Title: Protein abundance in human DAOY medulloblastoma cells after brief hedgehog-pathway drug treatment (1 to 350 of 7011)

DAOY is a human medulloblastoma cell line that responds to hedgehog signalling. Here the cells were kept in low-serum medium for a day and then exposed for 15 minutes to solvent (DMSO), the Smoothened agonist SAG, which switches the hedgehog pathway on, or the Smoothened inhibitor vismodegib, which switches it off; a positive control of epidermal growth factor pooled cells treated for 5 and 15 minutes. Whole-cell SDS lysates were digested and measured together, and this page combines all of these conditions into one picture of what the cells contain.

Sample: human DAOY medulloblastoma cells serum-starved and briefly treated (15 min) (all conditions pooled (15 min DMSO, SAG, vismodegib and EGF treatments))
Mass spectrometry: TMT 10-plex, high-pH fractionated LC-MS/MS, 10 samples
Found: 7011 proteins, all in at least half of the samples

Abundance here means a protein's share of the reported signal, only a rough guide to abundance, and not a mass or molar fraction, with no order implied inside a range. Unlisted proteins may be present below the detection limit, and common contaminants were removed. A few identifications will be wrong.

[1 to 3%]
GAPDH
H2BC26

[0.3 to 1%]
ANXA2
EEF1A1
ENO1
H1-2
H1-4
H1-5
H4C1
LMNA
LMNB1
MYH9
NCL
NPM1
PKM
VIM

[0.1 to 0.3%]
ACTN1
AHNAK
AHSA1
ANXA1
ATP5F1A
CALR
CANX
CAP1
CCT2
CCT3
CCT4
CCT6A
CCT8
CFL1
CLTC
DNAJC8
EEF1B2
EEF1G
EEF2
FLNA
GLO1
GPI
HMGN2
HNRNPA0
HNRNPA2B1
HNRNPC
HNRNPK
HNRNPM
HNRNPU
HNRNPUL2
HSP90AB1
HSP90B1
HSPA5
HSPA8
HSPD1
HSPE1
ILF2
IMMT
KPNB1
KTN1
LDHA
LDHB
MDH1
MDH2
NUCKS1
P4HB
PDIA3
PDIA4
PFN1
PHB2
PRDX1
PRKCSH
PRKDC
RPL10A
RPL12
RPL13
RPL14
RPL18A
RPL19
RPL21
RPL23A
RPL26
RPL27
RPL3
RPL32
RPL35
RPL37
RPL4
RPL5
RPL6
RPL7A
RPL8
RPS16
RPS2
RPS23
RPS24
RPS3A
RPS6
RPS7
SFPQ
SLC25A3
SND1
SOD1
SOD2
SRSF7
SSBP1
STIP1
STMN1
TALDO1
TKT
TLN1
TPI1
TRIM28
TXNDC5
UBA1
VCP
WDR1
XRCC5
YWHAE

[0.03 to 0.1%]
AARS1
ACLY
ACO2
ACTN4
ACTR2
AK2
ALDH1B1
ANP32A
ANP32B
ANXA6
APEX1
ARHGDIA
ATIC
ATP5F1B
ATP5IF1
ATP5PD
ATP5PO
BAZ1B
BCAP31
BTF3L4
CACYBP
CALD1
CBX3
CBX5
CCT5
CCT7
CDV3
CKAP4
CLTA
CNBP
CNN2
CNP
CORO1B
CORO1C
COX6C
CRIP1
CRIP2
CSRP1
CTSD
CTTN
CYCS
DBN1
DDX1
DDX3X
DHX9
DLD
DNAJA1
DPYSL3
DYNC1H1
ECH1
ECHS1
EEF1D
EIF2S1
EIF4H
EIF5B
ELAVL1
ERP29
ESD
ETFB
EZR
FARSB
FASN
FH
FKBP10
FKBP3
FKBP4
FLNC
FSCN1
FUBP3
GANAB
GARS1
GART
GCN1
GDI2
GLOD4
GNG5
GOT2
H1-10
H1-3
H2AX
HADH
HDGF
HINT1
HMGB2
HMGB3
HMGN1
HNRNPA1
HNRNPD
HNRNPL
HSD17B12
HSP90AA1
HSPA4
HSPA9
HSPB1
HYOU1
IDH1
IGF2BP1
IGF2BP3
ILF3
IQGAP1
KHDRBS1
KHSRP
KRT18
KRT8
LGALS1
LMNB2
LRPPRC
MACROH2A1
MAP4
MAPK1
MAPRE1
MCM3
MCM4
MSN
MTHFD1
MYL6
NAP1L1
NARS1
NASP
NEDD8
NONO
NUMA1
P4HA2
PA2G4
PABPC4
PAICS
PARK7
PARP1
PCNA
PDIA6
PDLIM1
PGD
PGK1
PHB1
PHGDH
PLEC
PPIB
PPP2R1A
PRDX2
PRDX6
PRMT5
PRPF19
PSMA2
PSMA3
PSMA5
PSMA7
PSMC2
PSMC3
PSMC6
PSMD11
PSMD2
PSME1
PTBP1
PTGES3
PTMA
PURB
RACK1
RAN
RCC2
RPL11
RPL13A
RPL15
RPL17
RPL18
RPL23
RPL24
RPL27A
RPL28
RPL29
RPL30
RPL31
RPL34
RPL35A
RPL37A
RPL7
RPL9
RPLP0
RPN1
RPS11
RPS13
RPS17
RPS18
RPS19
RPS25
RPS27A
RPS4X
RPS8
RPS9
RTCB
RUVBL2
S100A11
S100A6
SCRN1
SEC22B
SERBP1
SERPINH1
SF3B1
SF3B2
SHMT2
SMARCC2
SNRNP200
SNRNP70
SNRPD2
SPTAN1
SRSF1
SSB
SSRP1
SUPT16H
SYNCRIP
TAGLN2
TGFBI
THRAP3
TNC
TPD52L2
TPM1
TPM3
TPM4
TPR
TUBB
TUFM
TXN
U2AF2
UBE2D3
UCHL1
UQCRC2
VARS1
VCL
VDAC1
VDAC2
VDAC3
XRCC6
YARS1
YWHAG
YWHAZ
ZYX

Histones, glycolytic enzymes such as GAPDH, enolase and pyruvate kinase, translation factors and ribosomal proteins lead the list, as expected for a whole-cell lysate in which chromatin was solubilised with SDS and nuclease. Vimentin ranks high, in line with the mesenchymal-like character of this line. With only minutes of treatment, protein amounts are not expected to differ between the pooled conditions. The values are each protein's share of the total signal, not absolute amounts. All replicates are repeat cultures of the same single cell line.